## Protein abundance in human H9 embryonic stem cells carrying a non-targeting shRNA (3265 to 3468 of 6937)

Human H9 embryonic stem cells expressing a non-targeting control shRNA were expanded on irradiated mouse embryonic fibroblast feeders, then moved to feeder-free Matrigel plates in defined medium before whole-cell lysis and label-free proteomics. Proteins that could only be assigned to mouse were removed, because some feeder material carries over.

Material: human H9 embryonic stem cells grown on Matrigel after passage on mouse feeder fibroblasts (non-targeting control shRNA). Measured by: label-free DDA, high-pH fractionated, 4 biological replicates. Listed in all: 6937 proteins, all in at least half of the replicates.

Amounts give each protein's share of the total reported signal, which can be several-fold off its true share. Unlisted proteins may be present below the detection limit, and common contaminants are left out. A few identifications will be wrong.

• TST [34 ppm]
• WDR6 [34 ppm]
• SAMD1 [34 ppm]
• TMX3 [34 ppm]
• INPPL1 [34 ppm]
• CCNL2 [34 ppm]
• FIP1L1 [34 ppm, detected in 3 of 4]
• VCPIP1 [34 ppm]
• GRHL2 [34 ppm]
• PAPOLG [33 ppm]
• Tusc3 [33 ppm]
• CDC16 [33 ppm]
• FLNC [33 ppm, detected in 3 of 4]
• ANKRD28 [33 ppm]
• RETREG3 [33 ppm]
• ALG2 [33 ppm]
• ECE1 [33 ppm]
• ZNF609 [33 ppm]
• TBC1D23 [33 ppm]
• DNAAF10 [33 ppm]
• SMAP1 [33 ppm]
• CHEK2 [33 ppm]
• DAPK1 [33 ppm]
• TERF2 [33 ppm]
• ZFAND6 [33 ppm]
• EXT2 [33 ppm]
• KCMF1 [33 ppm]
• GBE1 [33 ppm]
• PTCD1 [33 ppm]
• HSPG2 [33 ppm]
• MLLT10 [33 ppm]
• PRC1 [33 ppm]
• MOSPD2 [33 ppm]
• TMEM30A [33 ppm]
• SEC24A [33 ppm]
• VMA21 [33 ppm]
• BCR [33 ppm]
• PCYOX1L [33 ppm]
• LAPTM4A [33 ppm]
• GPX4 [33 ppm]
• Gphn [33 ppm]
• ZNF593 [33 ppm]
• Cox7c [33 ppm]
• BCS1L [32 ppm]
• TSPAN6 [32 ppm]
• ZCCHC17 [32 ppm]
• SUCLG1 [32 ppm]
• GINS2 [32 ppm]
• NAGA [32 ppm]
• PITPNA [32 ppm]
• GSK3B [32 ppm]
• ZNF787 [32 ppm]
• GIGYF1 [32 ppm]
• UBE2D1/UBE2D4 [32 ppm]
• PELO [32 ppm]
• TMEM201 [32 ppm]
• PAXIP1 [32 ppm]
• SLU7 [32 ppm]
• NOL8 [32 ppm]
• ANKS1A [32 ppm]
• NOCT [32 ppm, detected in 3 of 4]
• HEATR3 [32 ppm]
• TOR1A [32 ppm]
• NCBP3 [32 ppm]
• VPS51 [32 ppm]
• TRAPPC11 [32 ppm]
• SETDB1 [32 ppm]
• C1GALT1 [32 ppm]
• EIF4E2 [32 ppm]
• PEX6 [32 ppm]
• KIAA2013 [32 ppm]
• SELENOH [32 ppm]
• SURF1 [32 ppm]
• MT-ND1 [32 ppm]
• ELOA [32 ppm]
• ATAD2 [32 ppm]
• AMFR [32 ppm]
• POLD3 [32 ppm]
• SLC12A7 [32 ppm]
• METAP1 [32 ppm]
• MRPL32 [32 ppm, detected in 3 of 4]
• OGFOD1 [31 ppm, detected in 3 of 4]
• HPDL [31 ppm]
• S100A13 [31 ppm]
• ARHGAP17 [31 ppm]
• Rsrc2 [31 ppm]
• MPHOSPH8 [31 ppm]
• Yeats4 [31 ppm]
• NSD3 [31 ppm]
• UBR7 [31 ppm]
• ZC3H7A [31 ppm]
• ZNF770 [31 ppm]
• STAG1 [31 ppm]
• NIBAN2 [31 ppm]
• TRUB2 [31 ppm]
• MICAL1 [31 ppm]
• LIMK2 [31 ppm, detected in 3 of 4]
• SLC38A5 [31 ppm]
• MSH3 [31 ppm]
• GATB [31 ppm]
• CALB1 [31 ppm]
• STX7 [31 ppm]
• PPM1H [31 ppm]
• NEK3 [31 ppm]
• PPIP5K2 [31 ppm]
• HIP1R [31 ppm]
• LIPA [31 ppm]
• COG2 [31 ppm]
• S100A10 [31 ppm]
• NDUFB8 [31 ppm]
• CORO2A [31 ppm]
• KRT19 [31 ppm]
• WNK3 [31 ppm]
• Isca1 [31 ppm]
• UBE2D3 [31 ppm, detected in 3 of 4]
• MRPS10 [31 ppm]
• BPNT2 [31 ppm]
• WDR48 [31 ppm]
• Supt4h1b/Supt4h1a [31 ppm]
• CNOT7 [31 ppm]
• DCAF1 [31 ppm]
• SNX9 [31 ppm]
• PANK4 [31 ppm]
• Trp53i11 [31 ppm]
• NCK2 [31 ppm]
• SREBF2 [30 ppm]
• PRKCD [30 ppm]
• NCOR1 [30 ppm]
• HAUS6 [30 ppm]
• COG6 [30 ppm]
• SHC1 [30 ppm]
• CREBBP [30 ppm]
• SERPINB1 [30 ppm]
• RAB11B [30 ppm]
• NANOGP8/NANOG [30 ppm]
• B4GALT4 [30 ppm]
• CWF19L1 [30 ppm]
• PPCS [30 ppm]
• Cyfip2 [30 ppm]
• DLGAP4 [30 ppm]
• PPL [30 ppm]
• TDP1 [30 ppm]
• SORBS1 [30 ppm]
• KMT2A [30 ppm]
• PRPF6 [30 ppm]
• EI24 [30 ppm]
• GYG2 [30 ppm]
• SETX [30 ppm]
• MYLK [30 ppm]
• MMP15 [30 ppm]
• MMAB [30 ppm]
• MEST [30 ppm]
• ZC3H7B [30 ppm]
• SP3 [30 ppm]
• VAT1L [30 ppm]
• IFT27 [30 ppm]
• RBMX2 [30 ppm]
• TIMM17B [30 ppm]
• RTF2 [30 ppm]
• BIN1 [30 ppm]
• DNAJC1 [30 ppm]
• FOCAD [30 ppm]
• TPST2 [30 ppm]
• UACA [30 ppm]
• ARAP3 [30 ppm]
• ADI1 [30 ppm]
• MTIF2 [30 ppm]
• PALM3 [30 ppm]
• MCRS1 [30 ppm]
• INTS10 [30 ppm]
• FNTB [29 ppm]
• RNASEH2B [29 ppm]
• GABPA [29 ppm]
• PRKAR2B [29 ppm]
• GOLPH3L [29 ppm]
• TLE3 [29 ppm]
• DHRS13 [29 ppm]
• PHLPP1 [29 ppm]
• Nfya [29 ppm]
• AK1 [29 ppm]
• SPG11 [29 ppm]
• OARD1 [29 ppm]
• GCSH [29 ppm]
• YIPF3 [29 ppm]
• RAB25 [29 ppm]
• ZNF24 [29 ppm]
• PMM2 [29 ppm]
• Wdr26 [29 ppm]
• LRIG1 [29 ppm]
• NDUFB7 [29 ppm]
• RAB2B [29 ppm]
• BROX [29 ppm]
• CYB5R1 [29 ppm]
• CHTF18 [29 ppm]
• MED14 [29 ppm]
• GIT1 [29 ppm]
• RNASEH2C [29 ppm]
• VPS4B [29 ppm]
• SFRP2 [29 ppm]
• SCARB2 [29 ppm]
• PTGIS [29 ppm]
• RYBP [29 ppm]
• EIF2B2 [29 ppm]
• OSGEP [29 ppm]